# Chlorocebus sabaeus Poly(A) binding protein interacting protein 1 (PAIP1) [A0A0D9RW18]

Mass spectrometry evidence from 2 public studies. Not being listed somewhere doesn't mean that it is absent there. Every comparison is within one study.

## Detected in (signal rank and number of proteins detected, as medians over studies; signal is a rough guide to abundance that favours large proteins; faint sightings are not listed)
• COS-7 cells | no. 1200 of 7900 (1 study)
• Vero E6 cells (Chlorocebus sabaeus with Severe acute respiratory syndrome coronavirus 2) | no. 3900 of 6100 (1 study)
• Vero E6 cells | no. 3900 of 6100 (1 study)